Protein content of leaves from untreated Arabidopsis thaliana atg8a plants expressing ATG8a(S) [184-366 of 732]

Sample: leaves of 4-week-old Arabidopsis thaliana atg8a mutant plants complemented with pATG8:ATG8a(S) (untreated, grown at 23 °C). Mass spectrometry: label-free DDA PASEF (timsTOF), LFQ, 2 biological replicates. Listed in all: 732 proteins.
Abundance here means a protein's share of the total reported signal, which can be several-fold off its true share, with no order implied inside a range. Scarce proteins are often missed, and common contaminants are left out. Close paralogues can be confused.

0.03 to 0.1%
Gene	Accession	Protein
AAC1/AAC3	P31167	ADP,ATP carrier protein 1, mitochondrial
ACBP6	P57752	Acyl-CoA-binding domain-containing protein 6
ACR11	Q9FZ47	ACT domain-containing protein ACR11
ADG2	P55229	Glucose-1-phosphate adenylyltransferase large subunit 1, chloroplastic
ADK1/ADK2	Q9SF85	Adenosine kinase 1
AGT1	Q56YA5	Serine--glyoxylate aminotransferase
AHA2	P19456	ATPase 2, plasma membrane-type
AKR2A	Q9SAR5	Ankyrin repeat domain-containing protein 2A
AN1_LOCUS1742	A0A654EL34	Nuclear protein
AN1_LOCUS22495	A0A5S9Y595	Rubredoxin-like domain-containing protein
ARP1	P17094	Large ribosomal subunit protein uL3z
At1g07660	P59259	Histone H4
At1g24360	P33207	3-oxoacyl-[acyl-carrier-protein] reductase, chloroplastic
At1g29660	Q9C7N5	GDSL esterase/lipase At1g29660
At1g30230	P48006	Elongation factor 1-delta 1
At1g57720	Q9FVT2	Probable elongation factor 1-gamma 2
At1g70730	Q9SGC1	Probable phosphoglucomutase, cytoplasmic 2
At1g78830	Q9ZVA2	EP1-like glycoprotein 2
At1g78850	Q9ZVA4	EP1-like glycoprotein 3
At2g27730	Q9ZUX4	Uncharacterized protein At2g27730, mitochondrial
At2g33210	Q8L7B5	Chaperonin CPN60-like 1, mitochondrial
At2g37660	O80934	Uncharacterized protein At2g37660, chloroplastic
At2g44060	O80576	Similar to late embryogenesis abundant proteins
At2g44920	O22160	Thylakoid lumenal 15 kDa protein 1, chloroplastic
At3g20820	Q9LT39	Leucine-rich repeat (LRR) family protein
At3g26450	Q9LIN0	Major latex protein, putative
At3g47520	Q9SN86	Malate dehydrogenase, chloroplastic
At3g58610	Q05758	Ketol-acid reductoisomerase, chloroplastic
At3g61260	Q9M2D8	Uncharacterized protein At3g61260
At4g28440	O49453	Uncharacterized protein At4g28440
At5g02240	Q94EG6	Uncharacterized protein At5g02240
At5g11420	Q9LYE7	BIIDXI-like protein At5g11420
At5g28840	Q93VR3	GDP-mannose 3,5-epimerase
At5g38660/MBB18_21	Q8GXZ8	Uncharacterized protein At5g38660/MBB18_21
AT9943_LOCUS8556	A0A7G2EGK1	(thale cress) hypothetical protein
CAC3	Q9LD43	Acetyl-coenzyme A carboxylase carboxyl transferase subunit alpha, chloroplastic
CAD7	Q02971	Cinnamyl alcohol dehydrogenase 7
CDSP32	Q9SGS4	Thioredoxin-like protein CDSP32, chloroplastic
CFBP1	P25851	Fructose-1,6-bisphosphatase 1, chloroplastic
CHLI1	P16127	Magnesium-chelatase subunit ChlI-1, chloroplastic
CHLM	Q9SW18	Magnesium protoporphyrin IX methyltransferase, chloroplastic
CHLP	Q9CA67	Geranylgeranyl diphosphate reductase, chloroplastic
CICDH	Q9SRZ6	Cytosolic isocitrate dehydrogenase [NADP]
CP33	Q39061	RNA-binding protein CP33, chloroplastic
CPEFG	Q9SI75	Elongation factor G, chloroplastic
CPN60B2	Q9LJE4	Chaperonin 60 subunit beta 2, chloroplastic
CPX1/CPX2	Q9LR75	Coproporphyrinogen-III oxidase 1, chloroplastic
CRD1	Q9M591	Magnesium-protoporphyrin IX monomethyl ester [oxidative] cyclase, chloroplastic
CSP41A	Q9LYA9	Chloroplast stem-loop binding protein of 41 kDa a, chloroplastic
CYFBP	Q9MA79	Fructose-1,6-bisphosphatase, cytosolic
CYP19-1	Q38900	Peptidyl-prolyl cis-trans isomerase CYP19-1
CYP38	Q9SSA5	Peptidyl-prolyl cis-trans isomerase CYP38, chloroplastic
CYP74A	Q96242	Allene oxide synthase, chloroplastic
CYSC1	Q9S757	Bifunctional L-3-cyanoalanine synthase/cysteine synthase C1, mitochondrial
DHAR3	Q8LE52	Glutathione S-transferase DHAR3, chloroplastic
DIT2-1	Q9FMF7	Dicarboxylate transporter 2.1, chloroplastic
DXR	Q9XFS9	1-deoxy-D-xylulose 5-phosphate reductoisomerase, chloroplastic
ENO2	P25696	Bifunctional enolase 2/transcriptional activator
ERD14	P42763	Dehydrin ERD14
F13G24.250	Q9SD79	Wiskott-aldrich syndrome family protein, putative (DUF1118)
F22O6_120	Q9SVD1	At3g52500
FBA6	Q9SJQ9	Fructose-bisphosphate aldolase 6, cytosolic
FDH1	Q9S7E4	Formate dehydrogenase, chloroplastic/mitochondrial
FIP	Q9FPH2	AT5g02160
FKBP16-3	O22870	Peptidyl-prolyl cis-trans isomerase FKBP16-3, chloroplastic
FKBP16-4	Q9SR70	Peptidyl-prolyl cis-trans isomerase FKBP16-4, chloroplastic
FLA8	O22126	Fasciclin-like arabinogalactan protein 8
GAD2	Q42472	Glutamate decarboxylase 2
GLDP2	O80988	Glycine dehydrogenase (decarboxylating) 2, mitochondrial
GLX1	O65398	Lactoylglutathione lyase GLX1
GLYR1	Q9LSV0	Glyoxylate/succinic semialdehyde reductase 1
GRF1	P42643	14-3-3-like protein GF14 chi
GRF10	P48347	14-3-3-like protein GF14 epsilon
GRF3	P42644	14-3-3-like protein GF14 psi
GSA1	P42799	Glutamate-1-semialdehyde 2,1-aminomutase 1, chloroplastic
GSTF2	P46422	Glutathione S-transferase F2
HCF136	O82660	Photosystem II stability/assembly factor HCF136, chloroplastic
HCF244	O65502	Protein HIGH CHLOROPHYLL FLUORESCENCE PHENOTYPE 244, chloroplastic
HEMC	Q43316	Porphobilinogen deaminase, chloroplastic
HSP70-7	Q9LTX9	Heat shock 70 kDa protein 7, chloroplastic
HSP90-1	P27323	Heat shock protein 90-1
IMDH3	Q9SA14	3-isopropylmalate dehydrogenase 3, chloroplastic
LAP1	P30184	Leucine aminopeptidase 1
LHCA1	Q01667	Chlorophyll a-b binding protein 6, chloroplastic
LOS1	Q9ASR1	Elongation factor 2
LOX2	P38418	Lipoxygenase 2, chloroplastic
LTA2	Q9SQI8	Dihydrolipoyllysine-residue acetyltransferase component 4 of pyruvate dehydrogenase complex, chloroplastic
MDAR1	Q9LFA3	Monodehydroascorbate reductase 1, peroxisomal
MDAR5	P92947	Monodehydroascorbate reductase, chloroplastic/mitochondrial
MET1	Q94BS2	Protein MET1, chloroplastic
METK4/SAM2	Q9LUT2	S-adenosylmethionine synthase 4
MPPbeta	Q42290	Probable mitochondrial-processing peptidase subunit beta, mitochondrial
MPT3	Q9FMU6	Mitochondrial phosphate carrier protein 3, mitochondrial
MRH10.13	Q9FNC4	HAD superfamily, subfamily IIIB acid phosphatase
MSD1	O81235	Superoxide dismutase [Mn] 1, mitochondrial
MSRB2/MSRB9/MSRB3	Q9C5C8	Peptide methionine sulfoxide reductase B2, chloroplastic
MTHFR1	Q9SE60	Methylenetetrahydrofolate reductase (NADH) 1
NIR1	Q39161	Ferredoxin--nitrite reductase, chloroplastic
NIT3	P46010	Nitrilase 3
NRP1	Q9ZQ80	Nodulin-related protein 1
OASA1	P47998	Cysteine synthase 1
OEP161	Q9ZV24	Outer envelope pore protein 16-1, chloroplastic
PAP3	O82291	Probable plastid-lipid-associated protein 3, chloroplastic
PATL2	Q56ZI2	Patellin-2
PDH2	Q38799	Pyruvate dehydrogenase E1 component subunit beta-1, mitochondrial
PDX11	O80448	Pyridoxal 5'-phosphate synthase subunit PDX1.1
PER12	Q96520	Peroxidase 12
PETs	Q9SZD6	Polyprotein of EF-Ts, chloroplastic
PGK3	Q9SAJ4	Phosphoglycerate kinase 3, cytosolic
PGMP	Q9SCY0	Phosphoglucomutase, chloroplastic
PGRL1A	Q8H112	PGR5-like protein 1A, chloroplastic
PIP2-1	P43286	Aquaporin PIP2-1
PLAT1/PLAT2	O65660	PLAT domain-containing protein 1
PME3	O49006	Pectinesterase/pectinesterase inhibitor 3
PPA6	Q9LXC9	Soluble inorganic pyrophosphatase 6, chloroplastic
PPC2	Q5GM68	Phosphoenolpyruvate carboxylase 2
PREP1	Q9LJL3	Presequence protease 1, chloroplastic/mitochondrial
PSB28	Q8W0Y8	Photosystem II reaction center PSB28 protein, chloroplastic
PSRP5	Q9LER7	Large ribosomal subunit protein cL37
RIDA	Q94JQ4	Reactive Intermediate Deaminase A, chloroplastic
RPI3	Q9S726	Probable ribose-5-phosphate isomerase 3, chloroplastic
RPL10AA/RPL10AB/RPL10AC	Q8VZB9	Large ribosomal subunit protein uL1z
rpl14	P56792	Large ribosomal subunit protein uL14c
RPL18AB/RPL18AD	P51418	Large ribosomal subunit protein eL20y
RPL18B/RPL18A	P42791	Large ribosomal subunit protein eL18y
rpl2-A	P56791	Large ribosomal subunit protein uL2cz/uL2cy
RPL21	P51412	Large ribosomal subunit protein bL21c
RPL22C	Q9FE58	Large ribosomal subunit protein eL22y
RPL23A	P49690	Large ribosomal subunit protein uL14x/uL14z/uL14y
RPL24	P92959	Large ribosomal subunit protein uL24c
RPL27C/RPL27A	P51419	Large ribosomal subunit protein eL27x
RPL31	Q9FWS4	Large ribosomal subunit protein bL31c
RPL32A	P49211	Large ribosomal subunit protein eL32z
RPL34B/RPL34A/RPL34C	Q9FE65	Large ribosomal subunit protein eL34y
RPL4	O50061	Large ribosomal subunit protein uL4c
RPL4A	Q9SF40	Large ribosomal subunit protein uL4z
RPL6A	Q9FZ76	Large ribosomal subunit protein eL6z
RPL7AB	Q9LZH9	Large ribosomal subunit protein eL8y
RPL8A/RPL8C	P46286	Large ribosomal subunit protein uL2z
RPL9	P25864	Large ribosomal subunit protein bL9c
RPL9B	P49209	Large ribosomal subunit protein uL6z/uL6y
RPS10	Q9LK61	Small ribosomal subunit protein uS10c
rps11	P56802	Small ribosomal subunit protein uS11c
RPS13	P42732	Small ribosomal subunit protein uS13c
rps18	P56807	Small ribosomal subunit protein bS18c
RPS2C	P49688	Small ribosomal subunit protein uS5x
RPS3C/RPS3B/RPS3A	Q9FJA6	Small ribosomal subunit protein uS3x
rps4	P56799	Small ribosomal subunit protein uS4c
RPS4A/RPS4D/RPS4B	Q93VH9	Small ribosomal subunit protein eS4z
rps8	P56801	Small ribosomal subunit protein uS8c
RPS8A/RPS8B	Q93VG5	Small ribosomal subunit protein eS8z
RPS9B	Q9LXG1	Small ribosomal subunit protein uS4z
SHM4	O23254	Serine hydroxymethyltransferase 4
STIC2	O82230	Nucleoid-associated protein At2g24020, chloroplastic
STR4	Q9M158	Rhodanese-like domain-containing protein 4, chloroplastic
T12E18_90	Q9M2U7	AT3g54400/T12E18_90
TCTP1	P31265	Translationally-controlled tumor protein 1
TIC62	Q8H0U5	Protein TIC 62, chloroplastic
TIF4A-2	P41377	Eukaryotic initiation factor 4A-2
TIG	Q8S9L5	Trigger factor-like protein TIG, Chloroplastic
TL17	P81760	Thylakoid lumenal 17.4 kDa protein, chloroplastic
TRX3	Q42403	Thioredoxin H3
TS1	Q9S7B5	Threonine synthase 1, chloroplastic
TUBB4	P24636	Tubulin beta-4 chain
TUBB5	P29513	Tubulin beta-5 chain
TUBB8	P29516	Tubulin beta-8 chain
UGP2	Q9M9P3	UTP--glucose-1-phosphate uridylyltransferase 2
VDAC3	Q9SMX3	Mitochondrial outer membrane protein porin 3
VHA-B1/VHA-B3	P11574	V-type proton ATPase subunit B1
VHA-C	Q9SDS7	V-type proton ATPase subunit C
VHA-E1/VHA-E3	Q39258	V-type proton ATPase subunit E1
VHA-G1	O82628	V-type proton ATPase subunit G1
VIPP1	O80796	Membrane-associated protein VIPP1, chloroplastic

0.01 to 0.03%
Gene name	Accession	Name
ACO1	Q42560	Aconitate hydratase 1
At3g05900	A0A7G2EKC8	(thale cress) hypothetical protein
At5g58330	Q8H1E2	Malate dehydrogenase [NADP], chloroplastic
AXX17_At3g08030	A0A384KZ65	(thale cress) hypothetical protein
CAC2	O04983	Biotin carboxylase, chloroplastic
FTSH8	Q8W585	ATP-dependent zinc metalloprotease FTSH 8, chloroplastic
HEMB1	Q9SFH9	Delta-aminolevulinic acid dehydratase 1, chloroplastic
RGGC	Q9LVT8	RGG repeats nuclear RNA binding protein C
RPL35A/RPL35C	Q9SF53	Large ribosomal subunit protein uL29z
TIM	Q9SKP6	Triosephosphate isomerase, chloroplastic